## Arabidopsis thaliana ycf3, Photosystem I assembly protein Ycf3

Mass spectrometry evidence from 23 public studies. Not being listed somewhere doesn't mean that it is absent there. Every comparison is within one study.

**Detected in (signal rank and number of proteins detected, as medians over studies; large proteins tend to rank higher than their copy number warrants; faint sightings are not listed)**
- shoot  rank 1200 of 5200 (2 studies, 830 to 1500)
- whole plant  rank 1600 of 7300 (2 studies, 540 to 2600)
- rosette  rank 1300 of 4600 (2 studies, 1100 to 1400)
- leaf  rank 1100 of 2300 (6 studies, 510 to 2900)
- seedling  rank 1900 of 4300 (8 studies, middle half 1600 to 2200)

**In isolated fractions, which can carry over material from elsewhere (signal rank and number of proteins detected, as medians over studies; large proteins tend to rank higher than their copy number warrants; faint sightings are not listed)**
- shoot, thylakoids  rank 660 of 2600 (1 study)

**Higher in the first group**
- clpc1 mutant vs wild type, in seedlings of Arabidopsis thaliana Col-0: 1.7× (n=3)
- lon1-1 mutant vs wild type Col-0, in 8-day-old dark-grown seedlings of Arabidopsis thaliana: 2× (n=3)

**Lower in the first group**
- 150 mM NaCl for 2 days vs untreated, in Col-0, in seedlings of Arabidopsis thaliana Col-0: 1.8× (n=3)
- lincomycin vs untreated, in Col-0, in 6-day-old Arabidopsis thaliana Col-0 seedlings: quantified only in Col-0 control (n=3)
- var1-1 mutant vs wild type, under cold stress at 12 °C, in whole Arabidopsis thaliana plants: quantified only in WT cold (n=3)

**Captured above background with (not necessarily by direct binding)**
- AtMC3-GFP pull-down vs wild-type (no GFP) pull-down, both after water withdrawal for 5 days, in anti-GFP pull-downs from 3-week-old Arabidopsis thaliana plants: quantified only in MC3-OE drought (n=4)